# Staphylococcus aureus SAOUHSC_01888 (Riboflavin synthase, alpha subunit)

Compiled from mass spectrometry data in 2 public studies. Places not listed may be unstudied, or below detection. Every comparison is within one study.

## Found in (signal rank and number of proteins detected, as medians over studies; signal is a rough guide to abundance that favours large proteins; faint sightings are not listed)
* cultured cells  #840 of 1400 (1 study)

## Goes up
* ciprofloxacin-resistant Staphylococcus aureus (strain NCTC 8325 background) vs ciprofloxacin-sensitive Staphylococcus aureus (strain NCTC 8325 background) | ciprofloxacin-resistant vs ciprofloxacin-sensitive strain, both in TSB medium | 1.7x (n=3)
* Staphylococcus aureus USA300 JE2 strains grown in Mueller-Hinton broth | monensin-resistant mutant 2 vs susceptible parent strain | 1.7x (n=2)
* Staphylococcus aureus USA300 JE2 strains grown in Mueller-Hinton broth | monensin-resistant mutant 3 vs susceptible parent strain | 1.7x (n=2)
* Staphylococcus aureus USA300 JE2 strains grown in Mueller-Hinton broth | monensin-resistant mutant 4 vs susceptible parent strain | 1.9x (n=2)